Hydroxyindoleacetylglycine

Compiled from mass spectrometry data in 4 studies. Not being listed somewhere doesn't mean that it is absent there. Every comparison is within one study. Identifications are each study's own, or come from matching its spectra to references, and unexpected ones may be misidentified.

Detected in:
• A375 cells (Homo sapiens) | 1 study
• cerebrospinal fluid (Homo sapiens) | 1 study
• blood serum (Homo sapiens) | 1 study
• BT-549 cells (Homo sapiens) | 1 study
• red blood cells (Mus musculus) | 1 study
• feces (Mus musculus) | 1 study

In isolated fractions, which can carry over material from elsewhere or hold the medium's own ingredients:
• BT-549 cells, culture medium (Homo sapiens) | 1 study